## Caenorhabditis elegans B0222.5 (BPTI/Kunitz inhibitor domain-containing protein) [Q17457]

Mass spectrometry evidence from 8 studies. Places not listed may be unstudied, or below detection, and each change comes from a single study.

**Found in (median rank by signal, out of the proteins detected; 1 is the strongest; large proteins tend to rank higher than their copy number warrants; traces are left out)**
whole body; rank 2600 of 5100 (3 studies, 2000 to 2800)
whole animal; rank 2600 of 4700 (2 studies, 2200 to 3000)
young adult; rank 3700 of 5400 (1 study)

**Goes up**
UV-B (60 mJ/cm2, 6 h) vs mock treatment — whole L1 larvae of Caenorhabditis elegans (wild type N2) — 1.8× (n=5)
UV-B (60 mJ/cm2, 6 h) vs mock treatment — whole L1 larvae of Caenorhabditis elegans lin-52(n771) mutants — 2.3× (n=5)
adult day 12 vs adult day 2, both control RNAi — whole adult Caenorhabditis elegans worms fed E. coli HT115 — 2.2× (n=5)

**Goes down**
ufd-3 mutant vs wild type — whole Caenorhabditis elegans worms — 1.9× (n=3)
tif-1A RNAi vs control RNAi at adult day 12 — whole adult Caenorhabditis elegans worms fed E. coli HT115 — 1.9× (n=5)